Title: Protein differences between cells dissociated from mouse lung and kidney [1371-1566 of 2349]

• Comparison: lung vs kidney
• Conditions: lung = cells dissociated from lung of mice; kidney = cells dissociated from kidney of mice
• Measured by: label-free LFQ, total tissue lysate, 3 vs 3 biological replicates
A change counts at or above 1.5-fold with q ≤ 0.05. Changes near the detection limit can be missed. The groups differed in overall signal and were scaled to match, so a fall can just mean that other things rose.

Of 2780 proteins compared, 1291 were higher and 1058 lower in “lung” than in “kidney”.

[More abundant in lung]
{"Symbol": "Psmd8", "Accession": "Q9CX56", "Protein": "26S proteasome non-ATPase regulatory subunit 8", "Fold change": "3.7-fold"}
{"Symbol": "Dpp3", "Accession": "Q99KK7", "Protein": "Dipeptidyl peptidase 3", "Fold change": "3.7-fold"}
{"Symbol": "Rpl32", "Accession": "P62911", "Protein": "Large ribosomal subunit protein eL32", "Fold change": "3.7-fold"}
{"Symbol": "Ube2m", "Accession": "P61082", "Protein": "NEDD8-conjugating enzyme Ubc12", "Fold change": "3.7-fold"}
{"Symbol": "Rps14", "Accession": "P62264", "Protein": "Small ribosomal subunit protein uS11", "Fold change": "3.7-fold"}
{"Symbol": "Gdi1", "Accession": "P50396", "Protein": "Rab GDP dissociation inhibitor alpha", "Fold change": "3.7-fold"}
{"Symbol": "Ptpa", "Accession": "P58389", "Protein": "Serine/threonine-protein phosphatase 2A activator", "Fold change": "3.6-fold"}
{"Symbol": "Rala", "Accession": "P63321", "Protein": "Ras-related protein Ral-A", "Fold change": "3.6-fold"}
{"Symbol": "Itgb1", "Accession": "P09055", "Protein": "Integrin beta-1", "Fold change": "3.6-fold"}
{"Symbol": "Gnb1", "Accession": "P62874", "Protein": "Guanine nucleotide-binding protein G(I)/G(S)/G(T) subunit beta-1", "Fold change": "3.6-fold"}
{"Symbol": "Pgrmc1", "Accession": "O55022", "Protein": "Membrane-associated progesterone receptor component 1", "Fold change": "3.6-fold"}
{"Symbol": "Cstb", "Accession": "Q62426", "Protein": "Cystatin-B", "Fold change": "3.6-fold"}
{"Symbol": "Cab39", "Accession": "Q06138", "Protein": "Calcium-binding protein 39", "Fold change": "3.6-fold"}
{"Symbol": "Me2", "Accession": "Q99KE1", "Protein": "NAD-dependent malic enzyme, mitochondrial", "Fold change": "3.6-fold"}
{"Symbol": "Tmem106b", "Accession": "Q80X71", "Protein": "Transmembrane protein 106B", "Fold change": "3.6-fold"}
{"Symbol": "Arpc4", "Accession": "P59999", "Protein": "Actin-related protein 2/3 complex subunit 4", "Fold change": "3.6-fold"}
{"Symbol": "Ctsb", "Accession": "P10605", "Protein": "Cathepsin B", "Fold change": "3.5-fold"}
{"Symbol": "Gfus", "Accession": "P23591", "Protein": "GDP-L-fucose synthase", "Fold change": "3.5-fold"}
{"Symbol": "Copb1", "Accession": "Q9JIF7", "Protein": "Coatomer subunit beta", "Fold change": "3.5-fold"}
{"Symbol": "Tcof1", "Accession": "O08784", "Protein": "Treacle protein", "Fold change": "3.5-fold"}
{"Symbol": "Smchd1", "Accession": "Q6P5D8", "Protein": "Structural maintenance of chromosomes flexible hinge domain-containing protein 1", "Fold change": "3.5-fold"}
{"Symbol": "Capza2", "Accession": "P47754", "Protein": "F-actin-capping protein subunit alpha-2", "Fold change": "3.4-fold"}
{"Symbol": "Ptma", "Accession": "P26350", "Protein": "Prothymosin alpha", "Fold change": "3.4-fold"}
{"Symbol": "Cdipt", "Accession": "Q8VDP6", "Protein": "CDP-diacylglycerol--inositol 3-phosphatidyltransferase", "Fold change": "3.4-fold"}
{"Symbol": "Hbb-b1", "Accession": "P02088", "Protein": "Hemoglobin subunit beta-1", "Fold change": "3.4-fold"}
{"Symbol": "Vps26b", "Accession": "Q8C0E2", "Protein": "Vacuolar protein sorting-associated protein 26B", "Fold change": "3.4-fold"}
{"Symbol": "Lyz2", "Accession": "P08905", "Protein": "Lysozyme C-2", "Fold change": "3.4-fold"}
{"Symbol": "Dstn", "Accession": "Q9R0P5", "Protein": "Destrin", "Fold change": "3.4-fold"}
{"Symbol": "Sae1", "Accession": "Q9R1T2", "Protein": "SUMO-activating enzyme subunit 1", "Fold change": "3.4-fold"}
{"Symbol": "Hdgf", "Accession": "P51859", "Protein": "Hepatoma-derived growth factor", "Fold change": "3.3-fold"}
{"Symbol": "Ehd1", "Accession": "Q9WVK4", "Protein": "EH domain-containing protein 1", "Fold change": "3.3-fold"}
{"Symbol": "Mapk1", "Accession": "P63085", "Protein": "Mitogen-activated protein kinase 1", "Fold change": "3.3-fold"}
{"Symbol": "Vars1", "Accession": "Q9Z1Q9", "Protein": "Valine--tRNA ligase", "Fold change": "3.3-fold"}
{"Symbol": "Mpo", "Accession": "P11247", "Protein": "Myeloperoxidase", "Fold change": "3.3-fold"}
{"Symbol": "Ociad2", "Accession": "Q9D8W7", "Protein": "OCIA domain-containing protein 2", "Fold change": "3.3-fold"}
{"Symbol": "Plpp1", "Accession": "Q61469", "Protein": "Phospholipid phosphatase 1", "Fold change": "3.3-fold"}
{"Symbol": "Anxa7", "Accession": "Q07076", "Protein": "Annexin A7", "Fold change": "3.3-fold"}
{"Symbol": "Rpsa", "Accession": "P14206", "Protein": "Small ribosomal subunit protein uS2", "Fold change": "3.2-fold"}
{"Symbol": "Ephx1", "Accession": "Q9D379", "Protein": "Epoxide hydrolase 1", "Fold change": "3.2-fold"}
{"Symbol": "Sptb", "Accession": "P15508", "Protein": "Spectrin beta chain, erythrocytic", "Fold change": "3.2-fold"}
{"Symbol": "Prkcd", "Accession": "P28867", "Protein": "Protein kinase C delta type", "Fold change": "3.2-fold"}
{"Symbol": "Tuba1b", "Accession": "P05213", "Protein": "Tubulin alpha-1B chain", "Fold change": "3.2-fold"}
{"Symbol": "Rpl30", "Accession": "P62889", "Protein": "Large ribosomal subunit protein eL30", "Fold change": "3.2-fold"}
{"Symbol": "Stk24", "Accession": "Q99KH8", "Protein": "Serine/threonine-protein kinase 24", "Fold change": "3.2-fold"}
{"Symbol": "Dpp7", "Accession": "Q9ET22", "Protein": "Dipeptidyl peptidase 2", "Fold change": "3.2-fold"}
{"Symbol": "Ceacam1", "Accession": "P31809", "Protein": "Cell adhesion molecule CEACAM1", "Fold change": "3.2-fold"}
{"Symbol": "Gatad2a", "Accession": "Q8CHY6", "Protein": "Transcriptional repressor p66 alpha", "Fold change": "3.1-fold"}
{"Symbol": "Txndc12", "Accession": "Q9CQU0", "Protein": "Thioredoxin domain-containing protein 12", "Fold change": "3.1-fold"}
{"Symbol": "Myo1c", "Accession": "Q9WTI7", "Protein": "Unconventional myosin-Ic", "Fold change": "3.1-fold"}

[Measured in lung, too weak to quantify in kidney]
{"Gene name": "Stat3", "Accession": "P42227", "Description": "Signal transducer and activator of transcription 3", "Replicates detected": "3/3"}
{"Gene name": "Ncf4", "Accession": "P97369", "Description": "Neutrophil cytosol factor 4", "Replicates detected": "3/3"}
{"Gene name": "Mcm6", "Accession": "P97311", "Description": "DNA replication licensing factor MCM6", "Replicates detected": "3/3"}
{"Gene name": "Prkaa1", "Accession": "Q5EG47", "Description": "5'-AMP-activated protein kinase catalytic subunit alpha-1", "Replicates detected": "3/3"}
{"Gene name": "Mecp2", "Accession": "Q9Z2D6", "Description": "Methyl-CpG-binding protein 2", "Replicates detected": "3/3"}
{"Gene name": "Chil4", "Accession": "Q91Z98", "Description": "Chitinase-like protein 4", "Replicates detected": "3/3"}
{"Gene name": "Hgs", "Accession": "Q99LI8", "Description": "Hepatocyte growth factor-regulated tyrosine kinase substrate", "Replicates detected": "3/3"}
{"Gene name": "Prkd2", "Accession": "Q8BZ03", "Description": "Serine/threonine-protein kinase D2", "Replicates detected": "3/3"}
{"Gene name": "Cept1", "Accession": "Q8BGS7", "Description": "Choline/ethanolaminephosphotransferase 1", "Replicates detected": "3/3"}
{"Gene name": "Rcn3", "Accession": "Q8BH97", "Description": "Reticulocalbin-3", "Replicates detected": "3/3"}
{"Gene name": "Apobr", "Accession": "Q8VBT6", "Description": "Apolipoprotein B receptor", "Replicates detected": "3/3"}
{"Gene name": "Arfgap1", "Accession": "Q9EPJ9", "Description": "ADP-ribosylation factor GTPase-activating protein 1", "Replicates detected": "3/3"}
{"Gene name": "Pttg1ip", "Accession": "Q8R143", "Description": "Pituitary tumor-transforming gene 1 protein-interacting protein", "Replicates detected": "3/3"}
{"Gene name": "Gucy1a1", "Accession": "Q9ERL9", "Description": "Guanylate cyclase soluble subunit alpha-1", "Replicates detected": "3/3"}
{"Gene name": "Ift57", "Accession": "Q8BXG3", "Description": "Intraflagellar transport protein 57 homolog", "Replicates detected": "3/3"}
{"Gene name": "Rela", "Accession": "Q04207", "Description": "Transcription factor p65", "Replicates detected": "3/3"}
{"Gene name": "Plaa", "Accession": "P27612", "Description": "Phospholipase A-2-activating protein", "Replicates detected": "3/3"}
{"Gene name": "Akap13", "Accession": "E9Q394", "Description": "A-kinase anchor protein 13", "Replicates detected": "3/3"}
{"Gene name": "Pea15", "Accession": "Q62048", "Description": "Astrocytic phosphoprotein PEA-15", "Replicates detected": "3/3"}
{"Gene name": "Dnajb4", "Accession": "Q9D832", "Description": "DnaJ homolog subfamily B member 4", "Replicates detected": "3/3"}
{"Gene name": "Aldh3a1", "Accession": "P47739", "Description": "Aldehyde dehydrogenase, dimeric NADP-preferring", "Replicates detected": "3/3"}
{"Gene name": "Mff", "Accession": "Q6PCP5", "Description": "Mitochondrial fission factor", "Replicates detected": "3/3"}
{"Gene name": "Ubqln2", "Accession": "Q9QZM0", "Description": "Ubiquilin-2", "Replicates detected": "3/3"}
{"Gene name": "Fcgr2", "Accession": "P08101", "Description": "Low affinity immunoglobulin gamma Fc region receptor II", "Replicates detected": "3/3"}
{"Gene name": "Sugt1", "Accession": "Q9CX34", "Description": "Protein SGT1 homolog", "Replicates detected": "3/3"}
{"Gene name": "Skic8", "Accession": "Q9ERF3", "Description": "Superkiller complex protein 8", "Replicates detected": "3/3"}
{"Gene name": "Brcc3", "Accession": "P46737", "Description": "Lys-63-specific deubiquitinase BRCC36", "Replicates detected": "3/3"}
{"Gene name": "Eif3j1/Eif3j2", "Accession": "Q3UGC7", "Description": "Eukaryotic translation initiation factor 3 subunit J-A", "Replicates detected": "3/3"}
{"Gene name": "Tom1", "Accession": "O88746", "Description": "Target of Myb1 membrane trafficking protein", "Replicates detected": "3/3"}
{"Gene name": "Lama3", "Accession": "Q61789", "Description": "Laminin subunit alpha-3", "Replicates detected": "3/3"}
{"Gene name": "Slc43a3", "Accession": "A2AVZ9", "Description": "Equilibrative nucleobase transporter 1", "Replicates detected": "3/3"}
{"Gene name": "Sec61b", "Accession": "Q9CQS8", "Description": "Protein transport protein Sec61 subunit beta", "Replicates detected": "3/3"}
{"Gene name": "Scrib", "Accession": "Q80U72", "Description": "Protein scribble homolog", "Replicates detected": "3/3"}
{"Gene name": "Gbp2", "Accession": "Q9Z0E6", "Description": "Guanylate-binding protein 2", "Replicates detected": "3/3"}
{"Gene name": "Mapkapk2", "Accession": "P49138", "Description": "MAP kinase-activated protein kinase 2", "Replicates detected": "3/3"}
{"Gene name": "Lsm8", "Accession": "Q6ZWM4", "Description": "U6 snRNA-associated Sm-like protein LSm8", "Replicates detected": "3/3"}
{"Gene name": "Myo1d", "Accession": "Q5SYD0", "Description": "Unconventional myosin-Id", "Replicates detected": "3/3"}
{"Gene name": "Cyba", "Accession": "Q61462", "Description": "Cytochrome b-245 light chain", "Replicates detected": "3/3"}
{"Gene name": "Rps15", "Accession": "P62843", "Description": "Small ribosomal subunit protein uS19", "Replicates detected": "3/3"}
{"Gene name": "Poglut3", "Accession": "G5E897", "Description": "Protein O-glucosyltransferase 3", "Replicates detected": "3/3"}
{"Gene name": "Sh3glb1", "Accession": "Q9JK48", "Description": "Endophilin-B1", "Replicates detected": "3/3"}
{"Gene name": "Septin6", "Accession": "Q9R1T4", "Description": "Septin-6", "Replicates detected": "3/3"}
{"Gene name": "Stk10", "Accession": "O55098", "Description": "Serine/threonine-protein kinase 10", "Replicates detected": "3/3"}
{"Gene name": "Cops8", "Accession": "Q8VBV7", "Description": "COP9 signalosome complex subunit 8", "Replicates detected": "3/3"}
{"Gene name": "Mb", "Accession": "P04247", "Description": "Myoglobin", "Replicates detected": "3/3"}
{"Gene name": "Tomm34", "Accession": "Q9CYG7", "Description": "Mitochondrial import receptor subunit TOM34", "Replicates detected": "3/3"}
{"Gene name": "Spta1", "Accession": "P08032", "Description": "Spectrin alpha chain, erythrocytic 1", "Replicates detected": "3/3"}
{"Gene name": "Gng11", "Accession": "P61953", "Description": "Guanine nucleotide-binding protein G(I)/G(S)/G(O) subunit gamma-11", "Replicates detected": "3/3"}
{"Gene name": "Ptpre", "Accession": "P49446", "Description": "Receptor-type tyrosine-protein phosphatase epsilon", "Replicates detected": "3/3"}

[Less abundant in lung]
{"Gene": "Idh3a", "Accession": "Q9D6R2", "Protein": "Isocitrate dehydrogenase [NAD] subunit alpha, mitochondrial", "Fold change": "3.8-fold"}
{"Gene": "Nedd8", "Accession": "P29595", "Protein": "Ubiquitin-like protein NEDD8", "Fold change": "3.8-fold"}
{"Gene": "Atp5pf", "Accession": "P97450", "Protein": "ATP synthase peripheral stalk subunit F6, mitochondrial", "Fold change": "3.8-fold"}
{"Gene": "Mrps34", "Accession": "Q9JIK9", "Protein": "Small ribosomal subunit protein mS34", "Fold change": "3.8-fold"}
{"Gene": "Pptc7", "Accession": "Q6NVE9", "Protein": "Protein phosphatase PTC7 homolog", "Fold change": "3.8-fold"}
{"Gene": "Copg1", "Accession": "Q9QZE5", "Protein": "Coatomer subunit gamma-1", "Fold change": "3.7-fold"}
{"Gene": "Atp5mk", "Accession": "Q78IK2", "Protein": "ATP synthase F(0) complex subunit k, mitochondrial", "Fold change": "3.7-fold"}
{"Gene": "Hdhd3", "Accession": "Q9CYW4", "Protein": "Haloacid dehalogenase-like hydrolase domain-containing protein 3", "Fold change": "3.7-fold"}
{"Gene": "Tomm40", "Accession": "Q9QYA2", "Protein": "Mitochondrial import receptor subunit TOM40 homolog", "Fold change": "3.7-fold"}
{"Gene": "Mrpl37", "Accession": "Q921S7", "Protein": "Large ribosomal subunit protein mL37", "Fold change": "3.7-fold"}
{"Gene": "Idh1", "Accession": "O88844", "Protein": "Isocitrate dehydrogenase [NADP] cytoplasmic", "Fold change": "3.7-fold"}
{"Gene": "Sfxn1", "Accession": "Q99JR1", "Protein": "Sideroflexin-1", "Fold change": "3.7-fold"}
{"Gene": "Tmem214", "Accession": "Q8BM55", "Protein": "Transmembrane protein 214", "Fold change": "3.7-fold"}
{"Gene": "Arg2", "Accession": "O08691", "Protein": "Arginase-2, mitochondrial", "Fold change": "3.7-fold"}
{"Gene": "Mrpl48", "Accession": "Q8JZS9", "Protein": "Large ribosomal subunit protein mL48", "Fold change": "3.7-fold"}
{"Gene": "Gstk1", "Accession": "Q9DCM2", "Protein": "Glutathione S-transferase kappa 1", "Fold change": "3.7-fold"}
{"Gene": "Tpi1", "Accession": "P17751", "Protein": "Triosephosphate isomerase", "Fold change": "3.7-fold"}
{"Gene": "Spr", "Accession": "Q64105", "Protein": "Sepiapterin reductase", "Fold change": "3.6-fold"}
{"Gene": "Acox3", "Accession": "Q9EPL9", "Protein": "Peroxisomal acyl-coenzyme A oxidase 3", "Fold change": "3.6-fold"}
{"Gene": "Hadh", "Accession": "Q61425", "Protein": "Hydroxyacyl-coenzyme A dehydrogenase, mitochondrial", "Fold change": "3.6-fold"}
{"Gene": "Slc25a25", "Accession": "A2ASZ8", "Protein": "Mitochondrial adenyl nucleotide antiporter SLC25A25", "Fold change": "3.6-fold"}
{"Gene": "Slc25a20", "Accession": "Q9Z2Z6", "Protein": "Mitochondrial carnitine/acylcarnitine carrier protein", "Fold change": "3.6-fold"}
{"Gene": "Fdxr", "Accession": "Q61578", "Protein": "NADPH:adrenodoxin oxidoreductase, mitochondrial", "Fold change": "3.6-fold"}
{"Gene": "Rbbp9", "Accession": "O88851", "Protein": "Serine hydrolase RBBP9", "Fold change": "3.6-fold"}
{"Gene": "Clpp", "Accession": "O88696", "Protein": "ATP-dependent Clp protease proteolytic subunit, mitochondrial", "Fold change": "3.6-fold"}
{"Gene": "G6pc3", "Accession": "Q6NSQ9", "Protein": "Glucose-6-phosphatase 3", "Fold change": "3.6-fold"}
{"Gene": "Scly", "Accession": "Q9JLI6", "Protein": "Selenocysteine lyase", "Fold change": "3.6-fold"}
{"Gene": "Agpat5", "Accession": "Q9D1E8", "Protein": "1-acyl-sn-glycerol-3-phosphate acyltransferase epsilon", "Fold change": "3.6-fold"}
{"Gene": "Atpaf1", "Accession": "Q811I0", "Protein": "ATP synthase mitochondrial F1 complex assembly factor 1", "Fold change": "3.6-fold"}
{"Gene": "Ivd", "Accession": "Q9JHI5", "Protein": "Isovaleryl-CoA dehydrogenase, mitochondrial", "Fold change": "3.5-fold"}
{"Gene": "Phb1", "Accession": "P67778", "Protein": "Prohibitin 1", "Fold change": "3.5-fold"}
{"Gene": "Echs1", "Accession": "Q8BH95", "Protein": "Enoyl-CoA hydratase, mitochondrial", "Fold change": "3.5-fold"}
{"Gene": "Gpd2", "Accession": "Q64521", "Protein": "Glycerol-3-phosphate dehydrogenase, mitochondrial", "Fold change": "3.5-fold"}
{"Gene": "Ndufb10", "Accession": "Q9DCS9", "Protein": "NADH dehydrogenase [ubiquinone] 1 beta subcomplex subunit 10", "Fold change": "3.5-fold"}
{"Gene": "Acaa2", "Accession": "Q8BWT1", "Protein": "3-ketoacyl-CoA thiolase, mitochondrial", "Fold change": "3.5-fold"}
{"Gene": "Timm44", "Accession": "O35857", "Protein": "Mitochondrial import inner membrane translocase subunit TIM44", "Fold change": "3.5-fold"}
{"Gene": "Endog", "Accession": "O08600", "Protein": "Endonuclease G, mitochondrial", "Fold change": "3.5-fold"}
{"Gene": "Cyc1", "Accession": "Q9D0M3", "Protein": "Cytochrome c1, heme protein, mitochondrial", "Fold change": "3.5-fold"}
{"Gene": "Atp5po", "Accession": "Q9DB20", "Protein": "ATP synthase peripheral stalk subunit OSCP, mitochondrial", "Fold change": "3.4-fold"}
{"Gene": "Hadhb", "Accession": "Q99JY0", "Protein": "Trifunctional enzyme subunit beta, mitochondrial", "Fold change": "3.4-fold"}
{"Gene": "Nubpl", "Accession": "Q9CWD8", "Protein": "Iron-sulfur cluster transfer protein NUBPL", "Fold change": "3.4-fold"}
{"Gene": "Glod4", "Accession": "Q9CPV4", "Protein": "Glyoxalase domain-containing protein 4", "Fold change": "3.4-fold"}
{"Gene": "Etfdh", "Accession": "Q921G7", "Protein": "Electron transfer flavoprotein-ubiquinone oxidoreductase, mitochondrial", "Fold change": "3.4-fold"}
{"Gene": "Mrps21", "Accession": "P58059", "Protein": "Small ribosomal subunit protein bS21m", "Fold change": "3.4-fold"}
{"Gene": "Acy1", "Accession": "Q99JW2", "Protein": "Aminoacylase-1", "Fold change": "3.4-fold"}
{"Gene": "Dbi", "Accession": "P31786", "Protein": "Acyl-CoA-binding protein", "Fold change": "3.4-fold"}
{"Gene": "Agpat3", "Accession": "Q9D517", "Protein": "1-acyl-sn-glycerol-3-phosphate acyltransferase gamma", "Fold change": "3.3-fold"}
{"Gene": "Mrpl18", "Accession": "Q9CQL5", "Protein": "Large ribosomal subunit protein uL18m", "Fold change": "3.3-fold"}
{"Gene": "Rmdn3", "Accession": "Q3UJU9", "Protein": "Regulator of microtubule dynamics protein 3", "Fold change": "3.3-fold"}

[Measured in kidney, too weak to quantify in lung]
{"Symbol": "Pex11a", "Accession": "Q9Z211", "Protein": "Peroxisomal membrane protein 11A", "Replicates detected": "3/3"}
{"Symbol": "Vbp1", "Accession": "P61759", "Protein": "Prefoldin subunit 3", "Replicates detected": "3/3"}
{"Symbol": "Pex3", "Accession": "Q9QXY9", "Protein": "Peroxisomal biogenesis factor 3", "Replicates detected": "3/3"}
{"Symbol": "Ogfod3", "Accession": "Q9D136", "Protein": "2-oxoglutarate and iron-dependent oxygenase domain-containing protein 3", "Replicates detected": "3/3"}
{"Symbol": "Myo7b", "Accession": "Q99MZ6", "Protein": "Unconventional myosin-VIIb", "Replicates detected": "3/3"}
{"Symbol": "Mterf2", "Accession": "Q8BKY8", "Protein": "Transcription termination factor 2, mitochondrial", "Replicates detected": "3/3"}
{"Symbol": "Dnajc28", "Accession": "Q8VCE1", "Protein": "DnaJ homolog subfamily C member 28", "Replicates detected": "3/3"}
{"Symbol": "Yif1b", "Accession": "Q9CX30", "Protein": "Protein YIF1B", "Replicates detected": "3/3"}
{"Symbol": "Vamp7", "Accession": "P70280", "Protein": "Vesicle-associated membrane protein 7", "Replicates detected": "3/3"}
{"Symbol": "Enpp6", "Accession": "Q8BGN3", "Protein": "Glycerophosphocholine cholinephosphodiesterase ENPP6", "Replicates detected": "3/3"}
{"Symbol": "Vps13a", "Accession": "Q5H8C4", "Protein": "Intermembrane lipid transfer protein VPS13A", "Replicates detected": "3/3"}
{"Symbol": "Myo19", "Accession": "Q5SV80", "Protein": "Unconventional myosin-XIX", "Replicates detected": "3/3"}
{"Symbol": "Abcd4", "Accession": "O89016", "Protein": "Lysosomal cobalamin transporter ABCD4", "Replicates detected": "3/3"}
{"Symbol": "Prorp", "Accession": "Q8JZY4", "Protein": "Mitochondrial ribonuclease P catalytic subunit", "Replicates detected": "3/3"}
{"Symbol": "Pkd2", "Accession": "O35245", "Protein": "Polycystin-2", "Replicates detected": "3/3"}
{"Symbol": "Mup20/Mup3", "Accession": "Q5FW60", "Protein": "Major urinary protein 20", "Replicates detected": "3/3"}
{"Symbol": "Fads2", "Accession": "Q9Z0R9", "Protein": "Acyl-CoA 6-desaturase", "Replicates detected": "3/3"}
{"Symbol": "Osbpl1a", "Accession": "Q91XL9", "Protein": "Oxysterol-binding protein-related protein 1", "Replicates detected": "3/3"}
{"Symbol": "Ca5a", "Accession": "P23589", "Protein": "Carbonic anhydrase 5A, mitochondrial", "Replicates detected": "3/3"}
{"Symbol": "Kcnj16", "Accession": "Q9Z307", "Protein": "Inward rectifier potassium channel 16", "Replicates detected": "3/3"}
{"Symbol": "Vps52", "Accession": "Q8C754", "Protein": "Vacuolar protein sorting-associated protein 52 homolog", "Replicates detected": "3/3"}
{"Symbol": "Slc31a1", "Accession": "Q8K211", "Protein": "High affinity copper uptake protein 1", "Replicates detected": "3/3"}
{"Symbol": "Clcn3", "Accession": "P51791", "Protein": "H(+)/Cl(-) exchange transporter 3", "Replicates detected": "3/3"}
{"Symbol": "Fndc3a", "Accession": "Q8BX90", "Protein": "Fibronectin type-III domain-containing protein 3A", "Replicates detected": "3/3"}
{"Symbol": "Plgrkt", "Accession": "Q9D3P8", "Protein": "Plasminogen receptor (KT)", "Replicates detected": "3/3"}
{"Symbol": "Ttc19", "Accession": "Q8CC21", "Protein": "Tetratricopeptide repeat protein 19, mitochondrial", "Replicates detected": "3/3"}
{"Symbol": "Tomm40l", "Accession": "Q9CZR3", "Protein": "Mitochondrial import receptor subunit TOM40B", "Replicates detected": "3/3"}
{"Symbol": "Tpcn1", "Accession": "Q9EQJ0", "Protein": "Two pore calcium channel protein 1", "Replicates detected": "3/3"}
{"Symbol": "Asah2", "Accession": "Q9JHE3", "Protein": "Neutral ceramidase", "Replicates detected": "3/3"}
{"Symbol": "Gtpbp10", "Accession": "Q8K013", "Protein": "GTP-binding protein 10", "Replicates detected": "3/3"}
{"Symbol": "Crym", "Accession": "O54983", "Protein": "Ketimine reductase mu-crystallin", "Replicates detected": "3/3"}
{"Symbol": "Coa5", "Accession": "Q99M07", "Protein": "Cytochrome c oxidase assembly factor 5", "Replicates detected": "3/3"}
{"Symbol": "Snx7", "Accession": "Q9CY18", "Protein": "Sorting nexin-7", "Replicates detected": "3/3"}
{"Symbol": "Dhdds", "Accession": "Q99KU1", "Protein": "Dehydrodolichyl diphosphate synthase complex subunit Dhdds", "Replicates detected": "3/3"}
{"Symbol": "Mpp7", "Accession": "Q8BVD5", "Protein": "MAGUK p55 subfamily member 7", "Replicates detected": "3/3"}
{"Symbol": "Tmem129", "Accession": "Q8K304", "Protein": "E3 ubiquitin-protein ligase TM129", "Replicates detected": "3/3"}
{"Symbol": "Arfip2", "Accession": "Q8K221", "Protein": "Arfaptin-2", "Replicates detected": "3/3"}
{"Symbol": "Wipi2", "Accession": "Q80W47", "Protein": "WD repeat domain phosphoinositide-interacting protein 2", "Replicates detected": "3/3"}
{"Symbol": "Cwh43", "Accession": "Q91YL7", "Protein": "PGAP2-interacting protein", "Replicates detected": "3/3"}
{"Symbol": "Sirt7", "Accession": "Q8BKJ9", "Protein": "NAD-dependent protein deacetylase sirtuin-7", "Replicates detected": "3/3"}
{"Symbol": "Cbs", "Accession": "Q91WT9", "Protein": "Cystathionine beta-synthase", "Replicates detected": "3/3"}
{"Symbol": "Slc4a2", "Accession": "P13808", "Protein": "Anion exchange protein 2", "Replicates detected": "3/3"}
{"Symbol": "Nusap1", "Accession": "Q9ERH4", "Protein": "Nucleolar and spindle-associated protein 1", "Replicates detected": "3/3"}
{"Symbol": "Hmgcr", "Accession": "Q01237", "Protein": "3-hydroxy-3-methylglutaryl-coenzyme A reductase", "Replicates detected": "3/3"}
{"Symbol": "Csrp2", "Accession": "P97314", "Protein": "Cysteine and glycine-rich protein 2", "Replicates detected": "3/3"}
{"Symbol": "Eefsec", "Accession": "Q9JHW4", "Protein": "Selenocysteine-specific elongation factor", "Replicates detected": "3/3"}
{"Symbol": "Slc15a2", "Accession": "Q9ES07", "Protein": "Solute carrier family 15 member 2", "Replicates detected": "3/3"}
{"Symbol": "Son", "Accession": "Q9QX47", "Protein": "Protein SON", "Replicates detected": "3/3"}
{"Symbol": "Gtf2i", "Accession": "Q9ESZ8", "Protein": "General transcription factor II-I", "Replicates detected": "3/3"}